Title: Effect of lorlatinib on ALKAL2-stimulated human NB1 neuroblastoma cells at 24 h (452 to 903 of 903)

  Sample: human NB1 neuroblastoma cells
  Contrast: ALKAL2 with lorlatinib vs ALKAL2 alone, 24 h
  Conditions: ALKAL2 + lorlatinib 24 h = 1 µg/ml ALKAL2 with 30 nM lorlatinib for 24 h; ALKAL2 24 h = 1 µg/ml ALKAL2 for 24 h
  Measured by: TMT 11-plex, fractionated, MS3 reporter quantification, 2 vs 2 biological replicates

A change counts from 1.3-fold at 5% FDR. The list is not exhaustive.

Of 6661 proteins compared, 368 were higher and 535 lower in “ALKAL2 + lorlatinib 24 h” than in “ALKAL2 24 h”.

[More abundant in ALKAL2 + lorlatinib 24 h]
ACADS: 1.4-fold, 2/2 agree, q=0.02; TATDN3: 1.4-fold, 2/2 agree, q=0.05; ZER1: 1.4-fold, 2/2 agree, q=0.01; OPTN: 1.4-fold, 2/2 agree, q=0.002; TPPP: 1.4-fold, 2/2 agree, q=0.005; RSBN1L: 1.4-fold, 2/2 agree, q=0.008; MYADM: 1.4-fold, 2/2 agree, q=0.03; NUCKS1: 1.4-fold, 2/2 agree, q=0.002; NDUFA2: 1.4-fold, 2/2 agree, q=0.006; SYNGR3: 1.4-fold, 2/2 agree, q=0.02; GRIK2: 1.4-fold, 2/2 agree, q=0.03.
ATP8A1: 1.4-fold, 2/2 agree, q=0.002; CACNA1B: 1.4-fold, 2/2 agree, q=0.03; ITFG1: 1.4-fold, 2/2 agree, q=0.004; D2HGDH: 1.4-fold, 2/2 agree, q=0.01; DENND5B: 1.4-fold, 2/2 agree, q=0.02; BCOR: 1.4-fold, 2/2 agree, q=0.004; YPEL5: 1.4-fold, 2/2 agree, q=0.007; TMEM108: 1.4-fold, 2/2 agree, q=0.02; NDUFA11: 1.4-fold, 2/2 agree, q=0.005; SELENBP1: 1.4-fold, 2/2 agree, q=0.002; BBX: 1.4-fold, 2/2 agree, q=0.01.
LAMP1: 1.4-fold, 2/2 agree, q=0.02; SLC37A4: 1.4-fold, 2/2 agree, q=0.02; HAND2: 1.4-fold, 2/2 agree, q=0.01; MAP2: 1.4-fold, 2/2 agree, q=0.004; GNS: 1.4-fold, 2/2 agree, q=0.002; TSPAN14: 1.4-fold, 2/2 agree, q=0.02; PTPMT1: 1.4-fold, 2/2 agree, q=0.03; HAGH: 1.4-fold, 2/2 agree, q=0.002; VARS2: 1.3-fold, 2/2 agree, q=0.004; MCCC1: 1.3-fold, 2/2 agree, q=0.01; DPF3: 1.3-fold, 2/2 agree, q=0.002.
LYPLAL1: 1.3-fold, 2/2 agree, q=0.009; AKT3: 1.3-fold, 2/2 agree, q=0.002; DLX6: 1.3-fold, 2/2 agree, q=0.04; PI4K2A: 1.3-fold, 2/2 agree, q=0.007; MAP3K3: 1.3-fold, 2/2 agree, q=0.02; MPP2: 1.3-fold, 2/2 agree, q=0.003; ATP6V1G2: 1.3-fold, 2/2 agree, q=0.002; CLN5: 1.3-fold, 2/2 agree, q=0.006; CXADR: 1.3-fold, 2/2 agree, q=0.01; IGSF3: 1.3-fold, 2/2 agree, q=0.002; ETFB: 1.3-fold, 2/2 agree, q=0.002.
HMGN4: 1.3-fold, 2/2 agree, q=0.005; FTSJ3: 1.3-fold, 2/2 agree, q=0.002; ADARB1: 1.3-fold, 2/2 agree, q=0.03; GLB1: 1.3-fold, 2/2 agree, q=0.003; STAU2: 1.3-fold, 2/2 agree, q=0.02; VPS39: 1.3-fold, 2/2 agree, q=0.004; NDUFB8: 1.3-fold, 2/2 agree, q=0.006; DDX27: 1.3-fold, 2/2 agree, q=0.002; KDR: 1.3-fold, 2/2 agree, q=0.01; AGRN: 1.3-fold, 2/2 agree, q=0.01; GAA: 1.3-fold, 2/2 agree, q=0.007.
DHTKD1: 1.3-fold, 2/2 agree, q=0.002; KIF5A: 1.3-fold, 2/2 agree, q=0.003; PRKG1: 1.3-fold, 2/2 agree, q=0.02; SLC25A1: 1.3-fold, 2/2 agree, q=0.002; NDUFA7: 1.3-fold, 2/2 agree, q=0.003; LIMCH1: 1.3-fold, 2/2 agree, q=0.002; ZFP64: 1.3-fold, 2/2 agree, q=0.01; GPRC5C: 1.3-fold, 2/2 agree, q=0.007; H1-0: 1.3-fold, 2/2 agree, q=0.003; NNT: 1.3-fold, 2/2 agree, q=0.002; HP1BP3: 1.3-fold, 2/2 agree, q=0.002.
CGREF1: 1.3-fold, 2/2 agree, q=0.03; MTIF2: 1.3-fold, 2/2 agree, q=0.008; ABT1: 1.3-fold, 2/2 agree, q=0.007; SPRED2: 1.3-fold, 2/2 agree, q=0.05; CEND1: 1.3-fold, 2/2 agree, q=0.006; DBT: 1.3-fold, 2/2 agree, q=0.005; MANBA: 1.3-fold, 2/2 agree, q=0.003; GNG2: 1.3-fold, 2/2 agree, q=0.002; AHNAK: 1.3-fold, 2/2 agree, q=0.002; UQCRB: 1.3-fold, 2/2 agree, q=0.004; SPIN2A: 1.3-fold, 2/2 agree, q=0.02.
NUB1: 1.3-fold, 2/2 agree, q=0.01; PPP1R3E: 1.3-fold, 2/2 agree, q=0.04; HSPE1: 1.3-fold, 2/2 agree, q=0.002; KBTBD11: 1.3-fold, 2/2 agree, q=0.006; HADHB: 1.3-fold, 2/2 agree, q=0.002; HINT2: 1.3-fold, 2/2 agree, q=0.007; CYB5R1: 1.3-fold, 2/2 agree, q=0.01; LANCL1: 1.3-fold, 2/2 agree, q=0.002; BCL2L13: 1.3-fold, 2/2 agree, q=0.003; RPL7L1: 1.3-fold, 2/2 agree, q=0.005; MARK4: 1.3-fold, 2/2 agree, q=0.02.
ACAT1: 1.3-fold, 2/2 agree, q=0.005; FN3K: 1.3-fold, 2/2 agree, q=0.006; RRP7A: 1.3-fold, 2/2 agree, q=0.007; C2CD5: 1.3-fold, 2/2 agree, q=0.01; SRP14: 1.3-fold, 2/2 agree, q=0.01; PFKFB2: 1.3-fold, 2/2 agree, q=0.002; RIMS3: 1.3-fold, 2/2 agree, q=0.02; GBA1: 1.3-fold, 2/2 agree, q=0.002; SLC25A13: 1.3-fold, 2/2 agree, q=0.004; ACSF3: 1.3-fold, 2/2 agree, q=0.005; DPP6: 1.3-fold, 2/2 agree, q=0.006.
POMGNT2: 1.3-fold, 2/2 agree, q=0.02; LENG8: 1.3-fold, 2/2 agree, q=0.01; ALK: 1.3-fold, 2/2 agree, q=0.002; UTP18: 1.3-fold, 2/2 agree, q=0.004; ARVCF: 1.3-fold, 2/2 agree, q=0.002; ABTB3: 1.3-fold, 2/2 agree, q=0.003; NUBPL: 1.3-fold, 2/2 agree, q=0.01; ATPAF1: 1.3-fold, 2/2 agree, q=0.01; ACAA2: 1.3-fold, 2/2 agree, q=0.003; ENGASE: 1.3-fold, 2/2 agree, q=0.008; VWA8: 1.3-fold, 2/2 agree, q=0.003.
GSTZ1: 1.3-fold, 2/2 agree, q=0.003; CYGB: 1.3-fold, 2/2 agree, q=0.03; BPHL: 1.3-fold, 2/2 agree, q=0.003; RGL2: 1.3-fold, 2/2 agree, q=0.02; SRSF4: 1.3-fold, 2/2 agree, q=0.008; TUBA4A: 1.3-fold, 2/2 agree, q=0.02; SH3BP5L: 1.3-fold, 2/2 agree, q=0.02; RFX3: 1.3-fold, 2/2 agree, q=0.05; PBXIP1: 1.3-fold, 2/2 agree, q=0.003; SHC1: 1.3-fold, 2/2 agree, q=0.04; CNST: 1.3-fold, 2/2 agree, q=0.01.
NFATC4: 1.3-fold, 2/2 agree, q=0.02; SRP9: 1.3-fold, 2/2 agree, q=0.003; HSDL2: 1.3-fold, 2/2 agree, q=0.003; HEXA: 1.3-fold, 2/2 agree, q=0.004; ATPAF2: 1.3-fold, 2/2 agree, q=0.01; OGA: 1.3-fold, 2/2 agree, q=0.003; RFTN1: 1.3-fold, 2/2 agree, q=0.003; RAP2A: 1.3-fold, 2/2 agree, q=0.02; KLHL9: 1.3-fold, 2/2 agree, q=0.04; ZNF420: 1.3-fold, 2/2 agree, q=0.03; ACOT1: 1.3-fold, 2/2 agree, q=0.003.
ARL15: 1.3-fold, 2/2 agree, q=0.007; NDUFS5: 1.3-fold, 2/2 agree, q=0.005; SLC30A9: 1.3-fold, 2/2 agree, q=0.003; RHOT1: 1.3-fold, 2/2 agree, q=0.02; ITPKB: 1.3-fold, 2/2 agree, q=0.02; MCCC2: 1.3-fold, 2/2 agree, q=0.003; LGALS3BP: 1.3-fold, 2/2 agree, q=0.008; RAD17: 1.3-fold, 2/2 agree, q=0.02; PTCD2: 1.3-fold, 2/2 agree, q=0.009; NUMA1: 1.3-fold, 2/2 agree, q=0.003; CRYL1: 1.3-fold, 2/2 agree, q=0.03.

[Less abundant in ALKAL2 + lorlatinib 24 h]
BAG3: 1.5-fold, 2/2 agree, q=0.001; ECT2: 1.5-fold, 2/2 agree, q=0.004; KNL1: 1.5-fold, 2/2 agree, q=0.003; GINS2: 1.5-fold, 2/2 agree, q=0.003; RHOB: 1.5-fold, 2/2 agree, q=0.003; ARHGAP23: 1.5-fold, 2/2 agree, q=0.03; MIS18BP1: 1.5-fold, 2/2 agree, q=0.005; EPHA2: 1.5-fold, 2/2 agree, q=0.01; BRIP1: 1.5-fold, 2/2 agree, q=0.003; DNMBP: 1.5-fold, 2/2 agree, q=0.004; ZNF496: 1.5-fold, 2/2 agree, q=0.01; ZNHIT2: 1.5-fold, 2/2 agree, q=0.003; TACC1: 1.5-fold, 2/2 agree, q=0.002; SMURF1: 1.5-fold, 2/2 agree, q=0.02; P3H3: 1.5-fold, 2/2 agree, q=0.002; PTPRN: 1.5-fold, 2/2 agree, q=0.005; POLA2: 1.5-fold, 2/2 agree, q=0.01; DAPK3: 1.5-fold, 2/2 agree, q=0.005.
MAP7D1: 1.5-fold, 2/2 agree, q=0.002; TGFB1I1: 1.5-fold, 2/2 agree, q=0.005; C5orf22: 1.5-fold, 2/2 agree, q=0.005; PKIA: 1.5-fold, 2/2 agree, q=0.01; TUFT1: 1.5-fold, 2/2 agree, q=0.004; PFKFB3: 1.5-fold, 2/2 agree, q=0.02; GRAMD1A: 1.5-fold, 2/2 agree, q=0.002; SH3PXD2A: 1.5-fold, 2/2 agree, q=0.003; FNDC3A: 1.5-fold, 2/2 agree, q=0.002; SMTN: 1.5-fold, 2/2 agree, q=0.01; TTK: 1.5-fold, 2/2 agree, q=0.002; WDHD1: 1.5-fold, 2/2 agree, q=0.002; NFKBIB: 1.5-fold, 2/2 agree, q=0.004; HAT1: 1.5-fold, 2/2 agree, q=0.002; PRIM2: 1.5-fold, 2/2 agree, q=0.005; LDLR: 1.5-fold, 2/2 agree, q=0.001; TMUB2: 1.5-fold, 2/2 agree, q=0.03; PPP2R1B: 1.5-fold, 2/2 agree, q=0.004.
ALKBH2: 1.5-fold, 2/2 agree, q=0.007; PRKCI: 1.5-fold, 2/2 agree, q=0.009; YBX3: 1.5-fold, 2/2 agree, q=0.002; AMER3: 1.5-fold, 2/2 agree, q=0.01; PCM1: 1.5-fold, 2/2 agree, q=0.001; TIPIN: 1.5-fold, 2/2 agree, q=0.009; JPT1: 1.5-fold, 2/2 agree, q=0.001; DROSHA: 1.5-fold, 2/2 agree, q=0.03; GALNT7: 1.5-fold, 2/2 agree, q=0.004; ERCC6L: 1.5-fold, 2/2 agree, q=0.003; SSTR2: 1.5-fold, 2/2 agree, q=0.006; TNKS1BP1: 1.5-fold, 2/2 agree, q=0.001; HAUS8: 1.5-fold, 2/2 agree, q=0.004; RETREG1: 1.5-fold, 2/2 agree, q=0.02; OSBPL3: 1.5-fold, 2/2 agree, q=0.001; FIGNL1: 1.5-fold, 2/2 agree, q=0.005; BRCA1: 1.5-fold, 2/2 agree, q=0.02; RAB27A: 1.4-fold, 2/2 agree, q=0.002.
AZI2: 1.4-fold, 2/2 agree, q=0.01; HAUS1: 1.4-fold, 2/2 agree, q=0.02; USP42: 1.4-fold, 2/2 agree, q=0.01; BZW1: 1.4-fold, 2/2 agree, q=0.001; DNAJC1: 1.4-fold, 2/2 agree, q=0.003; UBE2H: 1.4-fold, 2/2 agree, q=0.004; BLM: 1.4-fold, 2/2 agree, q=0.02; CAPRIN1: 1.4-fold, 2/2 agree, q=0.02; EPHA4: 1.4-fold, 2/2 agree, q=0.03; ASF1A: 1.4-fold, 2/2 agree, q=0.01; UGGT2: 1.4-fold, 2/2 agree, q=0.005; EIF1B: 1.4-fold, 2/2 agree, q=0.005; CDC42EP4: 1.4-fold, 2/2 agree, q=0.002; RIF1: 1.4-fold, 2/2 agree, q=0.002; KIF20B: 1.4-fold, 2/2 agree, q=0.004; PIP5K1A: 1.4-fold, 2/2 agree, q=0.002; KIAA1671: 1.4-fold, 2/2 agree, q=0.003; NARF: 1.4-fold, 2/2 agree, q=0.002.
INCENP: 1.4-fold, 2/2 agree, q=0.002; ITPRID2: 1.4-fold, 2/2 agree, q=0.004; PXN: 1.4-fold, 2/2 agree, q=0.002; NRSN2: 1.4-fold, 2/2 agree, q=0.02; HMMR: 1.4-fold, 2/2 agree, q=0.005; EDRF1: 1.4-fold, 2/2 agree, q=0.002; MRTFA: 1.4-fold, 2/2 agree, q=0.01; RAB11FIP5: 1.4-fold, 2/2 agree, q=0.02; RAI14: 1.4-fold, 2/2 agree, q=0.001; CDK1: 1.4-fold, 2/2 agree, q=0.001; PAK1: 1.4-fold, 2/2 agree, q=0.003; RFFL: 1.4-fold, 2/2 agree, q=0.02; UBA52: 1.4-fold, 2/2 agree, q=0.04; WIPF1: 1.4-fold, 2/2 agree, q=0.03; HRAS: 1.4-fold, 2/2 agree, q=0.006; PANX1: 1.4-fold, 2/2 agree, q=0.01; ORMDL2: 1.4-fold, 2/2 agree, q=0.01; CORO1A: 1.4-fold, 2/2 agree, q=0.001.
C19orf53: 1.4-fold, 2/2 agree, q=0.002; POLE3: 1.4-fold, 2/2 agree, q=0.003; CEP85: 1.4-fold, 2/2 agree, q=0.02; COL4A2: 1.4-fold, 2/2 agree, q=0.009; WARS1: 1.4-fold, 2/2 agree, q=0.002; ARHGAP29: 1.4-fold, 2/2 agree, q=0.007; ZBTB1: 1.4-fold, 2/2 agree, q=0.01; SYAP1: 1.4-fold, 2/2 agree, q=0.002; ALCAM: 1.4-fold, 2/2 agree, q=0.004; ECD: 1.4-fold, 2/2 agree, q=0.006; TXNDC9: 1.4-fold, 2/2 agree, q=0.005; DNAAF5: 1.4-fold, 2/2 agree, q=0.002; TOPBP1: 1.4-fold, 2/2 agree, q=0.004; NTMT1: 1.4-fold, 2/2 agree, q=0.003; CDC123: 1.4-fold, 2/2 agree, q=0.009; GPRASP2: 1.4-fold, 2/2 agree, q=0.005; KIF13B: 1.4-fold, 2/2 agree, q=0.01; SPRY4: 1.4-fold, 2/2 agree, q=0.002.
STK4: 1.4-fold, 2/2 agree, q=0.004; CHRNA5: 1.4-fold, 2/2 agree, q=0.02; LDAF1: 1.4-fold, 2/2 agree, q=0.009; OGFOD1: 1.4-fold, 2/2 agree, q=0.002; PREPL: 1.4-fold, 2/2 agree, q=0.003; PBK: 1.4-fold, 2/2 agree, q=0.002; AACS: 1.4-fold, 2/2 agree, q=0.004; PRC1: 1.4-fold, 2/2 agree, q=0.05; CDC27: 1.4-fold, 2/2 agree, q=0.004; LIMS3: 1.4-fold, 2/2 agree, q=0.007; RFX2: 1.4-fold, 2/2 agree, q=0.02; CGRRF1: 1.4-fold, 2/2 agree, q=0.02; CEP131: 1.4-fold, 2/2 agree, q=0.003; MAGED2: 1.4-fold, 2/2 agree, q=0.003; CNTNAP1: 1.4-fold, 2/2 agree, q=0.002; RACGAP1: 1.4-fold, 2/2 agree, q=0.004; SMIM7: 1.4-fold, 2/2 agree, q=0.03; THBS3: 1.4-fold, 2/2 agree, q=0.003.
NRBF2: 1.4-fold, 2/2 agree, q=0.01; OTUD5: 1.4-fold, 2/2 agree, q=0.006; CCNH: 1.4-fold, 2/2 agree, q=0.009; MICALL2: 1.4-fold, 2/2 agree, q=0.03; PKD2: 1.4-fold, 2/2 agree, q=0.02; PLEKHA5: 1.4-fold, 2/2 agree, q=0.002; RRM1: 1.4-fold, 2/2 agree, q=0.002; HECTD1: 1.4-fold, 2/2 agree, q=0.004; P4HA1: 1.4-fold, 2/2 agree, q=0.002; CRABP2: 1.4-fold, 2/2 agree, q=0.003; PARP14: 1.4-fold, 2/2 agree, q=0.002; CAST: 1.4-fold, 2/2 agree, q=0.002; UBAP2: 1.4-fold, 2/2 agree, q=0.003; DDX11: 1.4-fold, 2/2 agree, q=0.007; PDCL3: 1.4-fold, 2/2 agree, q=0.002; DNAJA1: 1.4-fold, 2/2 agree, q=0.002; GNL3L: 1.4-fold, 2/2 agree, q=0.004; CCND1: 1.4-fold, 2/2 agree, q=0.003.
B4GAT1: 1.4-fold, 2/2 agree, q=0.01; EML4: 1.4-fold, 2/2 agree, q=0.002; SOAT1: 1.4-fold, 2/2 agree, q=0.009; C1orf198: 1.4-fold, 2/2 agree, q=0.003; AFDN: 1.4-fold, 2/2 agree, q=0.002; SRPRB: 1.4-fold, 2/2 agree, q=0.006; CCPG1: 1.4-fold, 2/2 agree, q=0.01; ATG101: 1.4-fold, 2/2 agree, q=0.005; RAD51AP1: 1.4-fold, 2/2 agree, q=0.02; PTPRE: 1.4-fold, 2/2 agree, q=0.01; MAD2L1: 1.4-fold, 2/2 agree, q=0.007; CSDE1: 1.4-fold, 2/2 agree, q=0.004; GLUL: 1.4-fold, 2/2 agree, q=0.002; SH3GL1: 1.4-fold, 2/2 agree, q=0.004; IMPDH2: 1.4-fold, 2/2 agree, q=0.002; NPAT: 1.4-fold, 2/2 agree, q=0.004; SNX17: 1.4-fold, 2/2 agree, q=0.01; ISL2: 1.4-fold, 2/2 agree, q=0.02.
GSKIP: 1.4-fold, 2/2 agree, q=0.03; MAP7: 1.4-fold, 2/2 agree, q=0.005; MAGED1: 1.4-fold, 2/2 agree, q=0.009; COL6A1: 1.4-fold, 2/2 agree, q=0.003; PHOX2A: 1.4-fold, 2/2 agree, q=0.002; LIN28B: 1.4-fold, 2/2 agree, q=0.02; ZNRF2: 1.4-fold, 2/2 agree, q=0.009; TTC9B: 1.4-fold, 2/2 agree, q=0.01; ARHGEF2: 1.4-fold, 2/2 agree, q=0.002; PLIN3: 1.4-fold, 2/2 agree, q=0.002; CLIC1: 1.4-fold, 2/2 agree, q=0.005; SMC4: 1.4-fold, 2/2 agree, q=0.002; NCAPH: 1.4-fold, 2/2 agree, q=0.002; MIER2: 1.4-fold, 2/2 agree, q=0.05; FANCD2: 1.4-fold, 2/2 agree, q=0.002; AMBRA1: 1.4-fold, 2/2 agree, q=0.005; DNAJC7: 1.4-fold, 2/2 agree, q=0.002; MAP4K3: 1.4-fold, 2/2 agree, q=0.009.
MEX3B: 1.4-fold, 2/2 agree, q=0.02; PLEKHA3: 1.4-fold, 2/2 agree, q=0.02; RB1: 1.4-fold, 2/2 agree, q=0.003; ELP1: 1.4-fold, 2/2 agree, q=0.005; CSNK1D: 1.4-fold, 2/2 agree, q=0.02; NCAPG: 1.4-fold, 2/2 agree, q=0.002; KLHL21: 1.4-fold, 2/2 agree, q=0.02; TXLNG: 1.4-fold, 2/2 agree, q=0.002; EPHA7: 1.4-fold, 2/2 agree, q=0.01; RAB13: 1.4-fold, 2/2 agree, q=0.002; NAF1: 1.4-fold, 2/2 agree, q=0.02; EEF2: 1.4-fold, 2/2 agree, q=0.002; AHNAK2: 1.4-fold, 2/2 agree, q=0.006; RARA: 1.4-fold, 2/2 agree, q=0.02; FANCI: 1.4-fold, 2/2 agree, q=0.004; EIF4ENIF1: 1.4-fold, 2/2 agree, q=0.002; SZRD1: 1.4-fold, 2/2 agree, q=0.02; NRDC: 1.4-fold, 2/2 agree, q=0.002.
NEFM: 1.4-fold, 2/2 agree, q=0.002; KCTD10: 1.4-fold, 2/2 agree, q=0.005; SPART: 1.4-fold, 2/2 agree, q=0.002; FERMT2: 1.4-fold, 2/2 agree, q=0.005; ZNF286A: 1.4-fold, 2/2 agree, q=0.03; CIBAR1: 1.4-fold, 2/2 agree, q=0.02; NAP1L1: 1.4-fold, 2/2 agree, q=0.002; GLRX3: 1.4-fold, 2/2 agree, q=0.002; TOP2A: 1.4-fold, 2/2 agree, q=0.002; DLG4: 1.4-fold, 2/2 agree, q=0.02; GABARAPL2: 1.4-fold, 2/2 agree, q=0.008; DCUN1D3: 1.4-fold, 2/2 agree, q=0.03; DDRGK1: 1.4-fold, 2/2 agree, q=0.006; PHLDB3: 1.4-fold, 2/2 agree, q=0.01; H3C1: 1.4-fold, 2/2 agree, q=0.02; HIP1: 1.4-fold, 2/2 agree, q=0.004; APOL2: 1.4-fold, 2/2 agree, q=0.003; CPXM1: 1.3-fold, 2/2 agree, q=0.01.
CYTH1: 1.3-fold, 2/2 agree, q=0.02; NFKB2: 1.3-fold, 2/2 agree, q=0.006; ANXA2: 1.3-fold, 2/2 agree, q=0.002; DDX3X: 1.3-fold, 2/2 agree, q=0.002; ABCC5: 1.3-fold, 2/2 agree, q=0.04; TOR1AIP2: 1.3-fold, 2/2 agree, q=0.01; VPS37B: 1.3-fold, 2/2 agree, q=0.002; BTBD10: 1.3-fold, 2/2 agree, q=0.02; TRIM11: 1.3-fold, 2/2 agree, q=0.04; CLIP2: 1.3-fold, 2/2 agree, q=0.002; ABHD5: 1.3-fold, 2/2 agree, q=0.02; RASSF8: 1.3-fold, 2/2 agree, q=0.03; HARS1: 1.3-fold, 2/2 agree, q=0.003; HSPBP1: 1.3-fold, 2/2 agree, q=0.01; ACBD6: 1.3-fold, 2/2 agree, q=0.002; EAF1: 1.3-fold, 2/2 agree, q=0.02; KIF4A: 1.3-fold, 2/2 agree, q=0.002; CHD7: 1.3-fold, 2/2 agree, q=0.002.
KDM6B: 1.3-fold, 2/2 agree, q=0.009; KIF14: 1.3-fold, 2/2 agree, q=0.002; POLD2: 1.3-fold, 2/2 agree, q=0.03; NAA10: 1.3-fold, 2/2 agree, q=0.01; EIF4H: 1.3-fold, 2/2 agree, q=0.01; SLC4A7: 1.3-fold, 2/2 agree, q=0.003; VMP1: 1.3-fold, 2/2 agree, q=0.03; TTC27: 1.3-fold, 2/2 agree, q=0.01; ANK3: 1.3-fold, 2/2 agree, q=0.03; CTNND1: 1.3-fold, 2/2 agree, q=0.01; TONSL: 1.3-fold, 2/2 agree, q=0.007; ATF7IP: 1.3-fold, 2/2 agree, q=0.007; SMC2: 1.3-fold, 2/2 agree, q=0.002; TTC1: 1.3-fold, 2/2 agree, q=0.008; TPM4: 1.3-fold, 2/2 agree, q=0.004; THADA: 1.3-fold, 2/2 agree, q=0.007; FAM177A1: 1.3-fold, 2/2 agree, q=0.01; METAP2: 1.3-fold, 2/2 agree, q=0.002.
ABCF2: 1.3-fold, 2/2 agree, q=0.002; BICD2: 1.3-fold, 2/2 agree, q=0.002; PUS3: 1.3-fold, 2/2 agree, q=0.02; CLUH: 1.3-fold, 2/2 agree, q=0.002; SLC12A4: 1.3-fold, 2/2 agree, q=0.03; SNX25: 1.3-fold, 2/2 agree, q=0.02; ARK2N: 1.3-fold, 2/2 agree, q=0.02; SRPK1: 1.3-fold, 2/2 agree, q=0.01; MTR: 1.3-fold, 2/2 agree, q=0.004; EEF1A1: 1.3-fold, 2/2 agree, q=0.01; PLD6: 1.3-fold, 2/2 agree, q=0.02; GINS1: 1.3-fold, 2/2 agree, q=0.01; RBM3: 1.3-fold, 2/2 agree, q=0.003; NCOA3: 1.3-fold, 2/2 agree, q=0.04; BSDC1: 1.3-fold, 2/2 agree, q=0.02; HGH1: 1.3-fold, 2/2 agree, q=0.04; MAPKAPK3: 1.3-fold, 2/2 agree, q=0.04; PIRT: 1.3-fold, 2/2 agree, q=0.01.
RNF115: 1.3-fold, 2/2 agree, q=0.03; HS2ST1: 1.3-fold, 2/2 agree, q=0.003; P3H4: 1.3-fold, 2/2 agree, q=0.006; SAAL1: 1.3-fold, 2/2 agree, q=0.04; TUT7: 1.3-fold, 2/2 agree, q=0.01; EIF1AD: 1.3-fold, 2/2 agree, q=0.01; PACSIN3: 1.3-fold, 2/2 agree, q=0.007; RECQL4: 1.3-fold, 2/2 agree, q=0.007; GRPEL2: 1.3-fold, 2/2 agree, q=0.02; STMN2: 1.3-fold, 2/2 agree, q=0.03; GNE: 1.3-fold, 2/2 agree, q=0.003; SMARCAD1: 1.3-fold, 2/2 agree, q=0.003; CDR2: 1.3-fold, 2/2 agree, q=0.02; CMTM6: 1.3-fold, 2/2 agree, q=0.009; EIF4A1: 1.3-fold, 2/2 agree, q=0.03; CCDC97: 1.3-fold, 2/2 agree, q=0.006; CHP1: 1.3-fold, 2/2 agree, q=0.01; PCDHAC2: 1.3-fold, 2/2 agree, q=0.03.
SEC61B: 1.3-fold, 2/2 agree, q=0.004; N4BP1: 1.3-fold, 2/2 agree, q=0.02; WRAP53: 1.3-fold, 2/2 agree, q=0.004; CCDC86: 1.3-fold, 2/2 agree, q=0.006; PIP4K2A: 1.3-fold, 2/2 agree, q=0.007; MKI67: 1.3-fold, 2/2 agree, q=0.003; HYPK: 1.3-fold, 2/2 agree, q=0.01; GATAD2A: 1.3-fold, 2/2 agree, q=0.003; PDE4B: 1.3-fold, 2/2 agree, q=0.02; SLC5A6: 1.3-fold, 2/2 agree, q=0.04; SLC1A5: 1.3-fold, 2/2 agree, q=0.004; NCAPD2: 1.3-fold, 2/2 agree, q=0.003; NUDC: 1.3-fold, 2/2 agree, q=0.003; VPS37A: 1.3-fold, 2/2 agree, q=0.01; SPAG7: 1.3-fold, 2/2 agree, q=0.004; IPO7: 1.3-fold, 2/2 agree, q=0.006; TRIR: 1.3-fold, 2/2 agree, q=0.004; GSK3B: 1.3-fold, 2/2 agree, q=0.003.
SLC4A1AP: 1.3-fold, 2/2 agree, q=0.003; CTNNA1: 1.3-fold, 2/2 agree, q=0.005; STAU1: 1.3-fold, 2/2 agree, q=0.004.